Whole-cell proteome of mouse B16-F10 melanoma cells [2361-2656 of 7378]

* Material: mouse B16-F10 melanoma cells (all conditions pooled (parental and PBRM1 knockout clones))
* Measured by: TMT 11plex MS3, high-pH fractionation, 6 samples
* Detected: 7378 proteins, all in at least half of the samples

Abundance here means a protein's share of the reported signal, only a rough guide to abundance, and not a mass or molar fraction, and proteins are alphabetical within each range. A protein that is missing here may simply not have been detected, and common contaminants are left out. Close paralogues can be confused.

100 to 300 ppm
gene	protein
Aarsd1	Alanyl-tRNA editing protein Aarsd1
Acbd6	Acyl-CoA-binding domain-containing protein 6
Acot13	Acyl-coenzyme A thioesterase 13
Acp6	Lysophosphatidic acid phosphatase type 6
Actr10	Actin-related protein 10
Adar	Double-stranded RNA-specific adenosine deaminase
Agpat5	1-acyl-sn-glycerol-3-phosphate acyltransferase epsilon
Ak1	Adenylate kinase isoenzyme 1
Akr1c13	Aldo-keto reductase family 1 member C13
Aldh4a1	Delta-1-pyrroline-5-carboxylate dehydrogenase, mitochondrial
Aldh7a1	Alpha-aminoadipic semialdehyde dehydrogenase
Alg5	Dolichyl-phosphate beta-glucosyltransferase
Alkbh3	Alpha-ketoglutarate-dependent dioxygenase alkB homolog 3
Anapc7	Anaphase-promoting complex subunit 7
Ankmy2	Ankyrin repeat and MYND domain-containing protein 2
Ano10	Anoctamin-10
Apip	Methylthioribulose-1-phosphate dehydratase
Aplp2	Amyloid beta precursor like protein 2
Arhgap17	Rho GTPase-activating protein 17
Armc1	Armadillo repeat-containing protein 1
Arpin	Arpin
Ate1	Arginyl-tRNA--protein transferase 1
Atp1b3	Sodium/potassium-transporting ATPase subunit beta-3
Atp2c1	Calcium-transporting ATPase type 2C member 1
Banf1	Barrier-to-autointegration factor
Bcar1	Breast cancer anti-estrogen resistance protein 1
Bcat2	Branched-chain-amino-acid aminotransferase, mitochondrial
Bcl9l	B-cell CLL/lymphoma 9-like protein
Bltp3b	Bridge-like lipid transfer protein family member 3B
Blvrb	Flavin reductase (NADPH)
Brca1	Breast cancer type 1 susceptibility protein homolog
Brd3	Bromodomain-containing protein 3
Brox	BRO1 domain-containing protein BROX
Capg	Macrophage-capping protein
Capn1	Calpain-1 catalytic subunit
Cbr3	Carbonyl reductase [NADPH] 3
Ccdc124	Coiled-coil domain-containing protein 124
Ccdc186	Coiled-coil domain-containing protein 186
Ccdc25	Coiled-coil domain-containing protein 25
Ccdc90b	Coiled-coil domain-containing protein 90B, mitochondrial
Ccnk	Cyclin-K
Cdc123	Translation initiation factor eIF2 assembly protein
Cdc42bpa	Serine/threonine-protein kinase MRCK alpha
Cdk13	Cyclin-dependent kinase 13
Celf2	CUGBP Elav-like family member 2
Cfap20	Cilia- and flagella-associated protein 20
Cfap36	Cilia- and flagella-associated protein 36
Chmp2a	Charged multivesicular body protein 2a
Chmp3	Charged multivesicular body protein 3
Chmp7	Charged multivesicular body protein 7
Cnp	2',3'-cyclic-nucleotide 3'-phosphodiesterase
Cops7a	COP9 signalosome complex subunit 7a
Coq9	Ubiquinone biosynthesis protein COQ9, mitochondrial
Coro7	Coronin-7
Cox7a2l	Cytochrome c oxidase subunit 7A2-like, mitochondrial
Cpsf3	Cleavage and polyadenylation specificity factor subunit 3
Cpsf6	Cleavage and polyadenylation specificity factor subunit 6
Cpsf7	Cleavage and polyadenylation specificity factor subunit 7
Ctdp1	RNA polymerase II subunit A C-terminal domain phosphatase
Ctsa	Lysosomal protective protein
Ctsc	Dipeptidyl peptidase 1
Ctu2	Cytoplasmic tRNA 2-thiolation protein 2
Cwf19l1	CWF19-like protein 1
Cyb5a	Cytochrome b5
Dbr1	Lariat debranching enzyme
Dclk1	Serine/threonine-protein kinase DCLK1
Dcp1a	mRNA-decapping enzyme 1A
Ddah1	N(G),N(G)-dimethylarginine dimethylaminohydrolase 1
Ddi2	Protein DDI1 homolog 2
Ddx3x	ATP-dependent RNA helicase DDX3X
Ddx59	Probable ATP-dependent RNA helicase DDX59
Denr	Density-regulated protein
Dock10	Dedicator of cytokinesis protein 10
Eci2	Enoyl-CoA delta isomerase 2
Edc3	Enhancer of mRNA-decapping protein 3
Eif2ak2	Interferon-induced, double-stranded RNA-activated protein kinase
Eif2ak4	eIF-2-alpha kinase GCN2
Eif2d	Eukaryotic translation initiation factor 2D
Eif4e	Eukaryotic translation initiation factor 4E
Eif4h	Eukaryotic translation initiation factor 4H
Eloa	Elongin-A
Emsy	BRCA2-interacting transcriptional repressor EMSY
Eral1	GTPase Era, mitochondrial
Erbb3	Receptor tyrosine-protein kinase erbB-3
Ergic1	Endoplasmic reticulum-Golgi intermediate compartment protein 1
Eri1	3'-5' exoribonuclease 1
Erlin1	Erlin-1
Esyt1	Extended synaptotagmin-1
Ethe1	Persulfide dioxygenase ETHE1, mitochondrial
Ewsr1	RNA-binding protein EWS
Exosc1	Exosome complex component CSL4
Fam162a	Protein FAM162A
Fcsk	L-fucose kinase
Fem1b	Protein fem-1 homolog B
Frmd4a	FERM domain-containing protein 4A
Fyttd1	UAP56-interacting factor
G3bp2	Ras GTPase-activating protein-binding protein 2
Galnt2	Polypeptide N-acetylgalactosaminyltransferase 2
Gins4	DNA replication complex GINS protein SLD5
Glb1	Beta-galactosidase
Gnl3l	Guanine nucleotide-binding protein-like 3-like protein
Gopc	Golgi-associated PDZ and coiled-coil motif-containing protein
Gpkow	G-patch domain and KOW motifs-containing protein
Hexim1	Protein HEXIM1
Hgh1	Protein HGH1 homolog
Hirip3	HIRA-interacting protein 3
Hmgn5	High mobility group nucleosome-binding domain-containing protein 5
Hspg2	Basement membrane-specific heparan sulfate proteoglycan core protein
Htatip2	Protein HTATIP2
Hus1	Checkpoint protein HUS1
Il1rap	Interleukin-1 receptor accessory protein
Impa2	Inositol monophosphatase 2
Impdh1	Inosine-5'-monophosphate dehydrogenase 1
Incenp	Inner centromere protein
Ints11	Integrator complex subunit 11
Ipo13	Importin-13
Itga4	Integrin alpha-4
Itga5	Integrin alpha-5
Jmjd1c	Probable JmjC domain-containing histone demethylation protein 2C
Kif20b	Kinesin-like protein KIF20B
Kif7	Kinesin-like protein KIF7
Knop1	Lysine-rich nucleolar protein 1
Kpna4	Importin subunit alpha-3
Kpna6	Importin subunit alpha-7
L3hypdh	Trans-L-3-hydroxyproline dehydratase
Lamb1	Laminin subunit beta-1
Lap3	Cytosol aminopeptidase
Lemd2	LEM domain-containing protein 2
Lipa	Lysosomal acid lipase/cholesteryl ester hydrolase
Lsm14b	Protein LSM14 homolog B
Mbd3	Methyl-CpG-binding domain protein 3
Mbnl2	Muscleblind-like protein 2
Med24	Mediator of RNA polymerase II transcription subunit 24
Mepce	7SK snRNA methylphosphate capping enzyme
Mesd	LRP chaperone MESD
Mios	GATOR2 complex protein MIOS
Mlh1	DNA mismatch repair protein Mlh1
Mob1b	MOB kinase activator 1B
Morc2a	ATPase MORC2A
Morf4l2	Mortality factor 4-like protein 2
Mpst	3-mercaptopyruvate sulfurtransferase
Mrpl13	Large ribosomal subunit protein uL13m
Mrpl21	Large ribosomal subunit protein bL21m
Mrpl27	Large ribosomal subunit protein bL27m
Mrpl40	Large ribosomal subunit protein mL40
Mrpl50	Large ribosomal subunit protein mL50
Mtatp8	ATP synthase F(0) complex subunit 8
Mtch1	Mitochondrial carrier homolog 1
Mtif2	Translation initiation factor IF-2, mitochondrial
Mtmr3	Phosphatidylinositol-3,5-bisphosphate 3-phosphatase MTMR3
Mvd	Diphosphomevalonate decarboxylase
Napg	Gamma-soluble NSF attachment protein
Naxd	ATP-dependent (S)-NAD(P)H-hydrate dehydratase
Naxe	NAD(P)H-hydrate epimerase
Ncam1	Neural cell adhesion molecule 1
Ncbp3	Nuclear cap-binding protein subunit 3
Nde1	Nuclear distribution protein nudE homolog 1
Ndufaf1	Complex I intermediate-associated protein 30, mitochondrial
Ndufaf2	NADH dehydrogenase [ubiquinone] 1 alpha subcomplex assembly factor 2
Ndufaf4	NADH dehydrogenase [ubiquinone] 1 alpha subcomplex assembly factor 4
Ndufaf7	Protein arginine methyltransferase NDUFAF7, mitochondrial
Ndufb5	NADH dehydrogenase [ubiquinone] 1 beta subcomplex subunit 5, mitochondrial
Ndufs3	NADH dehydrogenase [ubiquinone] iron-sulfur protein 3, mitochondrial
Nelfa	Negative elongation factor A
Nfrkb	Nuclear factor related to kappa-B-binding protein
Nhp2	H/ACA ribonucleoprotein complex subunit 2
Nit1	Deaminated glutathione amidase
Nrbp1	Nuclear receptor-binding protein
Nrp2	Neuropilin-2
Nsdhl	Sterol-4-alpha-carboxylate 3-dehydrogenase, decarboxylating
Nsun5	28S rRNA (cytosine-C(5))-methyltransferase
Nt5c2	Cytosolic purine 5'-nucleotidase
Nt5c3b	7-methylguanosine phosphate-specific 5'-nucleotidase
Os9	Protein OS-9
Osbpl11	Oxysterol-binding protein-related protein 11
Pak4	Serine/threonine-protein kinase PAK 4
Palm	Paralemmin-1
Parva	Alpha-parvin
Pbk	Lymphokine-activated killer T-cell-originated protein kinase
Pc	Pyruvate carboxylase, mitochondrial
Pgrmc1	Membrane-associated progesterone receptor component 1
Pgrmc2	Membrane-associated progesterone receptor component 2
Phax	Phosphorylated adapter RNA export protein
Pigt	GPI-anchor transamidase component PIGT
Pik3c2a	Phosphatidylinositol 4-phosphate 3-kinase C2 domain-containing subunit alpha
Plekha7	Pleckstrin homology domain-containing family A member 7
Pml	Protein PML
Pnkp	Bifunctional polynucleotide phosphatase/kinase
Polr3b	DNA-directed RNA polymerase III subunit RPC2
Ppfia2	Liprin-alpha-2
Ppp1r10	Serine/threonine-protein phosphatase 1 regulatory subunit 10
Ppp1r12c	Protein phosphatase 1 regulatory subunit 12C
Ppp1r9b	Neurabin-2
Ppp2r5c	Serine/threonine-protein phosphatase 2A 56 kDa regulatory subunit gamma isoform
Ppp2r5e	Serine/threonine-protein phosphatase 2A 56 kDa regulatory subunit epsilon isoform
Prkag1	5'-AMP-activated protein kinase subunit gamma-1
Prkar2a	cAMP-dependent protein kinase type II-alpha regulatory subunit
Prkca	Protein kinase C alpha type
Prmt7	Protein arginine N-methyltransferase 7
Prodh	Proline dehydrogenase 1, mitochondrial
Prpf38b	Pre-mRNA-splicing factor 38B
Prpf39	Pre-mRNA-processing factor 39
Prpsap1	Phosphoribosyl pyrophosphate synthase-associated protein 1
Psma5	Proteasome subunit alpha type-5
Ptcd1	Pentatricopeptide repeat-containing protein 1, mitochondrial
Ptms	Parathymosin
Ptpn9	Tyrosine-protein phosphatase non-receptor type 9
Pum1	Pumilio homolog 1
Q9CYI0	Protein Njmu-R1
Rad18	E3 ubiquitin-protein ligase RAD18
Rbm10	RNA-binding protein 10
Rbm33	RNA-binding protein 33
Rida	2-iminobutanoate/2-iminopropanoate deaminase
Rint1	RAD50-interacting protein 1
Rpap1	RNA polymerase II-associated protein 1
Rpl36	Large ribosomal subunit protein eL36
Rprd1b	Regulation of nuclear pre-mRNA domain-containing protein 1B
Rrp7a	Ribosomal RNA-processing protein 7 homolog A
Rwdd1	RWD domain-containing protein 1
Sap18	Histone deacetylase complex subunit SAP18
Sars2	Serine--tRNA ligase, mitochondrial
Scamp3	Secretory carrier-associated membrane protein 3
Sco2	Protein SCO2 homolog, mitochondrial
Sdcbp	Syntenin-1
Sec62	Translocation protein SEC62
Sel1l	Protein sel-1 homolog 1
Serhl	Serine hydrolase-like protein
Sh3glb2	Endophilin-B2
Slc25a1	Tricarboxylate transport protein, mitochondrial
Slu7	Pre-mRNA-splicing factor SLU7
Smap1	Stromal membrane-associated protein 1
Smg8	Nonsense-mediated mRNA decay factor SMG8
Snap47	Synaptosomal-associated protein 47
Sox6	Transcription factor SOX-6
Spcs2	Signal peptidase complex subunit 2
Spcs3	Signal peptidase complex subunit 3
Spryd4	SPRY domain-containing protein 4
Srsf7	Serine/arginine-rich splicing factor 7
Stam	Signal transducing adapter molecule 1
Stk3	Serine/threonine-protein kinase 3
Stx7	Syntaxin-7
Sugp1	SURP and G-patch domain-containing protein 1
Sun2	SUN domain-containing protein 2
Synj2bp	Synaptojanin-2-binding protein
Tbc1d5	TBC1 domain family member 5
Tbc1d9b	TBC1 domain family member 9B
Tbk1	Serine/threonine-protein kinase TBK1
Tdrd3	Tudor domain-containing protein 3
Tigar	Fructose-2,6-bisphosphatase TIGAR
Tpd52	Tumor protein D52
Tram1	Translocating chain-associated membrane protein 1
Trappc4	Trafficking protein particle complex subunit 4
Trim56	E3 ubiquitin-protein ligase TRIM56
Ttc12	Tetratricopeptide repeat protein 12
Ttc21b	Tetratricopeptide repeat protein 21B
Ttc39b	Tetratricopeptide repeat protein 39B
Ttk	Dual specificity protein kinase TTK
Uap1	UDP-N-acetylhexosamine pyrophosphorylase
Ube2z	Ubiquitin-conjugating enzyme E2 Z
Ubfd1	Ubiquitin domain-containing protein UBFD1
Ublcp1	Ubiquitin-like domain-containing CTD phosphatase 1
Ubqln1	Ubiquilin-1
Ubr3	E3 ubiquitin-protein ligase UBR3
Usp36	Ubiquitin carboxyl-terminal hydrolase 36
Usp48	Ubiquitin carboxyl-terminal hydrolase 48
Utp11	Probable U3 small nucleolar RNA-associated protein 11
Vps28	Vacuolar protein sorting-associated protein 28 homolog
Vps33b	Vacuolar protein sorting-associated protein 33B
Vta1	Vacuolar protein sorting-associated protein VTA1 homolog
Wac	WW domain-containing adapter protein with coiled-coil
Wasl	Actin nucleation-promoting factor WASL
Wdr45b	WD repeat domain phosphoinositide-interacting protein 3
Ythdf1	YTH domain-containing family protein 1
Zc3h13	Zinc finger CCCH domain-containing protein 13
Zfyve1	Zinc finger FYVE domain-containing protein 1
Zmym4	Zinc finger MYM-type protein 4

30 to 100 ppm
gene	protein
Aldh5a1	Succinate-semialdehyde dehydrogenase, mitochondrial
Cybc1	Cytochrome b-245 chaperone 1
Dnttip1	Deoxynucleotidyltransferase terminal-interacting protein 1
Espl1	Separin
Gna13	Guanine nucleotide-binding protein subunit alpha-13
H1-0	Histone H1.0
Hmgcl	Hydroxymethylglutaryl-CoA lyase, mitochondrial
Hmgn1	Non-histone chromosomal protein HMG-14
Med25	Mediator of RNA polymerase II transcription subunit 25
Mrpl53	Large ribosomal subunit protein mL53
Phf5a	PHD finger-like domain-containing protein 5A
Pon3	Serum paraoxonase/lactonase 3
Ppm1b	Protein phosphatase 1B
Ptrh2	Peptidyl-tRNA hydrolase 2, mitochondrial
Rictor	Rapamycin-insensitive companion of mTOR
Saal1	Protein SAAL1
Sccpdh	Saccharopine dehydrogenase-like oxidoreductase
Sf3b6	Splicing factor 3B subunit 6
Taco1	Translational activator of cytochrome c oxidase 1
Znf106	Zinc finger protein 106